**CL 70:8**

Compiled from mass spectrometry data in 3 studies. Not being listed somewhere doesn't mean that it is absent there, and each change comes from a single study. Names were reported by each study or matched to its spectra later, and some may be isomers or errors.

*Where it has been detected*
* BT-549 cells (Homo sapiens) | 1 study
* liver (Mus musculus) | 1 study
* skeletal muscle (Mus musculus) | 1 study
* inguinal adipose tissue (Mus musculus) | 1 study
* perigonadal adipose tissue (Mus musculus) | 1 study

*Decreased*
* aged (112 weeks) vs young (8 weeks) — femoral muscle of male C57BL/6J mice — 2× (n=5)